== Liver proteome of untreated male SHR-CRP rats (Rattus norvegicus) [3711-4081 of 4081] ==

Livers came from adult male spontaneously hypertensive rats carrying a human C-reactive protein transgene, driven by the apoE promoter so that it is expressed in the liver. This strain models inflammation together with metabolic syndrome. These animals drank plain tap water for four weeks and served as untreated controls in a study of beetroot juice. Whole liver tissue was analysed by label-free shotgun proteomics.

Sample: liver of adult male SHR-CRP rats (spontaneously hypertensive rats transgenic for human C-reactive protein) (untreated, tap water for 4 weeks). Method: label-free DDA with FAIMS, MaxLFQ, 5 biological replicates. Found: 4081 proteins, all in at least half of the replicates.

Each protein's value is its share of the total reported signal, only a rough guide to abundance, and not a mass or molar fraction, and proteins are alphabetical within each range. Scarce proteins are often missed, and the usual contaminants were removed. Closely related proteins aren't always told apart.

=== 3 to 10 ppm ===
gene_name,accession
A0A0G2JW03,A0A0G2JW03
A0A0G2K1U9,A0A0G2K1U9
A0A0G2K9G3,A0A0G2K9G3
Abca1,F1LNL3
Acbd4,Q6DGF9
Accs,F1LXH1
Add3,Q62847
Aktip,Q5FVH4
Alg13,Q5I0K7
Alkbh3,Q5XIC8
Als2,P0C5Y8
Amdhd2,Q5BJY6
Angel2,F1LT13
Ankle2,Q7TP65
Antkmt,D4A1T7
Ap3s1,G3V9Y9
Apom,P14630
Arhgef18,F1LT94
Arl6ip4,Q4V8I5
Atg4b,A0A0G2QC33
Atg7,Q641Y5
Atp7b,Q64535
Atrn,Q99J86
B3gat3,B2GV35
Babam1,Q5XIJ6
Baz1b,G3V661
Bcar1,Q63767
Brd3,B5DF71
Btd,Q5FVF9
Bud31,O70454
C19h1orf198,D3ZY47
C1galt1c1,Q499P3
C4a,Q6MG90
Cadm1,Q6AYP5
Camk2d/Camk2g/Camk2b,P15791
Cant1,Q8K4Y7
Casp1,P43527
Ccdc50,Q810U0
Ccnk,A1L1L5
Cdc123,Q62834
Cdc73,Q4V8C8
Cdk9,Q641Z4
Cdkl1/Cdkl2/Cdkl3/…,Q66HE7
Cfhr2,F1LWS4
Ckap5,F1M949
Clasp1,A0A0G2JUI5
Cldn3,Q63400
Cndp1,Q66HG3
Cobl,D3ZUI5
Coq4,Q4FZU1
Crppa,Q5S6T3
Csnk1g1/Csnk1g2/Csnk1g3,Q62761
Cstf2t,M0R6B9
Ctcf,Q9R1D1
Ctr9,G3V897
Cyb5r1,Q5EB81
Dcn,Q01129
Deptor,F1M8Y4
Dgkq,D3ZEY4
Dhx36,D4A2Z8
Dhx37,D4A1R0
Dmac2l,Q5XIM4
Dmd,P11530
Dmxl2,F1M3W5
Dnajc10,Q498R3
Dnajc25,Q5BJW9
Dock8,F1LPG2
Dpy19l1,D4AD75
Eepd1,Q5XI74
Elmo3,Q499U2
Eloa,Q63187
Elp2,Q496Z0
Eml3,D4A4R1
Eny2,D3ZWF5
Epb41l1,Q9WTP0
Eri3,M0R8C5
Exoc7,O54922
Exosc10,D4A1X2
Fabp3,P07483
Fam20a,I7LRF5
Fam49a,B0BN65
Fam83h,D3ZRK0
Fbxw5,Q4KLI9
Fndc3b,D4A0W7
Fnta,Q04631
Focad,F1LU27
Ftsj1,D3ZZA1
Gabpa,D4ACQ9
Galnt1,Q10473
Gbp6,M0RDF8
Gfap,P47819
Ggh,Q62867
Ggt5,Q9QWE9
Gnl3,Q811S9
Gnpat,Q9ES71
Golt1a,D3ZFB0
Gpc4,Q642B0
Gpnmb,Q6P7C7
Gstm6,B0BN47
Gtf2f2,Q01750
Hars2,F1M9C9
Hook3,Q7TQ77
Hpgds,O35543
Hypk,F1M8A5
Ibtk,D3ZH46
Igh-6-ps1,F1LWD1
Ighmbp2,Q9EQN5
Ilkap,Q9Z1Z6
Inf2,E9PT22
Inpp5f,D3ZKG7
Itm2b,Q5XIE8
Itpr1,P29994
Kank1,D4AE58
Klhdc4,D3ZU48
Lamtor2,D4A465
Lcat,P18424
Lcmt1,Q6P4Z6
Lgals8,Q62665
Lims1,C0KUC6
LOC100911860,D3ZL95
LOC100912012,D3ZUU6
Lsp1,Q4QQV6
Magi1,Q4L1J4
Magix,Q6AYQ0
Map3k20,D4AE17
Map7d1,D4A644
Metap1d,G3V670
Mlst8,Q9Z2K5
Mocos,A0A1W2Q693
Mocs3,D4A8L5
Mre11,Q9JIM0
Mreg,D4A9U9
Mrpl10,P0C2C4
Mrpl19,D4A4A9
Mrpl34,Q5XFV6
Mrpl58,D3ZDP2
Mrps21,B2RYT0
Mrps31,B0BN56
Mtrf1l,Q4V7E5
Myo9b,Q63358
Naa35,Q6DKG0
Ncbp1,Q56A27
Ndufaf5,B2GV71
Neo1,P97603
Nfyc,Q62725
Nif3l1,Q4V7D6
Nisch,Q4G017
Npl,Q66H59
Nufip2,D3ZC82
Nup107,P52590
Nxf1,O88984
Oga,Q8VIJ5
Pals1,B4F7E7
Parp4,A0A096MJR6
Pde4dip,Q9WUJ3
Pdxp,Q8VD52
Pik3c3,O88763
Pip4k2b/Pip4k2a,O88377
Pkn1,Q63433
Pkn2,O08874
Plcd1,P10688
Polr2a,D4A5A6
Ppfibp1,A0A0G2K781
Ppip5k2,F1LPI7
Ppp4r1,Q8VI02
Prkcd,P09215
Pros1,P53813
Prox1,D3ZU00
Prpf3,A0A0G2JTI7
Prrc2a,Q6MG48
Psmd10,Q9Z2X3
Pten,O54857
Ptprc,P04157
Ptprj,A0A0G2JXZ9
Pus10,A0A0G2K0U8
Pus7,D4ADZ9
Rab22a,B0BN19
Rab3ip,Q62739
Ranbp10,D3Z7Z5
Rasal2,A0A0G2JTA7
Rasip1,B5DF05
RGD1305807,Q4QR84
Riok3,D3ZND9
Riox2,Q8CFC1
Rnf31,E9PU29
Rngtt,D3ZH30
Ro60,D3ZRN5
Rpap3,Q68FQ7
Rpf2,B0BN82
Rpl7-ps3,Q7TP62
Rpp25l,B0BMX6
Rptor,D3ZDU2
S100a11,Q6B345
Sars2,D3ZM09
Sbf1,M0RAP5
Scaf4/Scaf8,Q63627
Sec11c,Q9WTR7
Sec61a2,D3ZEH3
Sema4g,D4A6G2
Serpina3l,P05544
Sgsh,M0R7I5
Shc1,Q5M824
Sik3,M0RD40
Slc16a10,Q91Y77
Slc23a1,Q9WTW7
Slc25a32,B2GV53
Slc29a1,O54698
Slc30a1,Q62720
Slc30a7,Q5BJM8
Slc38a4,Q9EQ25
Slc4a4,Q9JI66
Slc6a13,P31646
Smg6,D4A589
Sms,Q3MIE9
Snapin,P60192
Spart,E9PT90
Spast,B2RYN7
Sra1,Q6QGW5
Srpk1,A0A0U1RRU0
Ssbl1,D3ZLH9
Stat6,Q1KQ07
Stim2,D4A5X1
Strip1,G3V8E2
Sumf1,D4A7I8
Sun2,D3ZTT7
Syvn1,F7FG68
Tap1,P36370
Tbc1d9b,F1LRL4
Tdrkh,G3V8T7
Tex10,D4A401
Tex2,G3V9L1
Them6,Q5XIE1
Thoc5,Q68FX7
Timm10b,Q9R1B1
Tmem209,Q68FR5
Tmem53,D3ZPB8
Tmprss6,D3ZF49
Tmub2,Q4FZV7
Trip10,P97531
Trip4,A0A0G2K0P5
Trmt1,A0A140UHW6
Ttc17,B5DEL3
Tubb1,M0R8B6
Ube2l6,Q4V8J2
Ubxn6,A0A0G2K012
Ulk3,D3ZHP7
Uros,Q5XIF2
Usp19,Q6J1Y9
Usp33,F1LPJ7
Usp34,A0A0G2JTF5
Vamp5,Q9Z2J5
Vars2,Q6MG21
Vnn1,Q4KLZ0
Vps11,D3ZTB4
Vps18,B5DFJ4
Vps33a,Q63615
Vps33b,Q63616
Vps37a,Q4V794
Vps39,A0A0G2KA50
Vps50,F1LSG8
Vps53,D3ZPE5
Wdfy1,A0A0G2K3L8
Wdr18,Q499N3
Wdr48,A0A0G2KAW5
Xab2,Q99PK0
Xaf1,D3ZPQ3
Zer1,F1LQI6
Zfpl1,M0RCA3
Znrf2,M0RBD9
Zzef1,D3ZG78

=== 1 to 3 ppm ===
gene,accession
2510039O18Rikl,D3ZLT7
Adamts5,G3V673
Adgrl2,O88923
Aftph,D3ZQQ1
Albfm1,F7FAY5
Alkbh5,D3ZKD3
Alkbh7,M0R7T2
Angptl6,B2RYM1
Appl1,D3ZWA8
Armc8,F1M943
Asap1,Q1AAU6
Atg2b,F1MAF8
Bloc1s6,Q4V8A6
Bop1,Q562C2
Brat1,D3ZSM9
Brix1,Q4QQT6
Cdc16,Q4V884
Cdk12,Q3MJK5
Cdk5,Q03114
Chmp7,D4A7H9
Clic2,Q5M883
Cma1,P50339
Ctps1,B1WC02
Cyp7b1,Q63688
Dctn5,G3V8C0
Dglucy,D4A9W3
Dhx38,D4A321
Dmac2,Q5I0I4
Esrra/Esrrb,Q5QJV7
Fas,Q63199
Fastkd2,Q5M7V7
Fpgs,M0R401
Gid8,Q6YDN8
Golt1b,B0BNB0
Gp5,O08770
Gtf2h2,A0JN27
Gtpbp4,Q99P77
Hba-a3,Q63910
Hdac1,Q4QQW4
Heatr5a,F1LSK5
Heatr5b,F1LST0
Hk3,P27926
Ido2,F1LV46
Inpp5k,A0A0G2K5K7
Iws1,Q3SWT4
Keg1,Q9Z2Y0
Kif1b,O88658
Krt20,P25030
Lamb2,P15800
Larp1b,Q66HE8
Lars2,A0A0G2K9E5
Mettl27,D4AED6
Micu2,Q99P63
Mlf2,D3ZPN3
Mrpl23,Q63750
Mrpl30,P0C2C1
Mrps18b,F6Q5K7
Mtrr,Q498R1
Mtus1,Q6IMY1
Myo1g,A0A0G2K6E3
Nat2,P50298
Nbeal1,F1M6V0
Ngef,Q5BKC9
Nol6,A0A0G2QC27
Nudt7,D3ZV74
Nup188,F1LRC6
Pdcd11,D3ZNI3
Pex13,D4A2Y9
Phaf1,O08654
Pik3c2a,D3ZTF6
Plcb1,P10687
Pnpla6,M0R715
Poglut1,G3V9D0
Polr2d,D4A259
Rpp30,D3ZU51
Sdc4,P34901
Setd6,D3ZSK5
Slc25a51,Q52KK3
Slc39a4,A0JPN2
Tfip11,Q5U2Y6
Tgfb1i1,Q99PD6
Tgfbr2,P38438
Tssc4,Q5XIB1
Ttc27,D3ZTG2
Tubgcp2,B2RYP8
Usp8,D3ZN39
Zc3h11a,Q0ZFS5

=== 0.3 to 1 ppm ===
symbol,protein_id
Dock4,F1LZ81
Edc3,F1M7Z1
Heatr6,A1EC95
Ipo11,M0R8E8
Myo10,D3ZJP6
Myo19,D3Z8I9
Osgepl1,Q4V7F3
Pde8a,Q76KC6
Pelp1,Q56B11
Relch,D3ZJ01
Rictor,F1M4J0
Szt2,D3ZUQ8
Utp14a,D3ZZY2
Vav1,P54100